YPQ2 Vacuolar arginine/histidine antiporter YPQ2 in Saccharomyces cerevisiae

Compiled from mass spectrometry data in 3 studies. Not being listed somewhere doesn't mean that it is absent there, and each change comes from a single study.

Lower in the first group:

clarified lysate of Saccharomyces cerevisiae BY4742 cells from log-phase culture | desiccated and rehydrated soluble fraction vs total lysate | quantified only in total lysate (n=3)

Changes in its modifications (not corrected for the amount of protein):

S294 phosphorylation (Q06328): Saccharomyces cerevisiae cells grown in synthetic dextrose complete medium | rim15 deletion vs wild type, both treated with rapamycin for 1 h | 2.3× higher (n=3)
S312 phosphorylation (Q06328): Saccharomyces cerevisiae BY4741 cells | starvation vs exponential growth | 8.2× lower (n=2)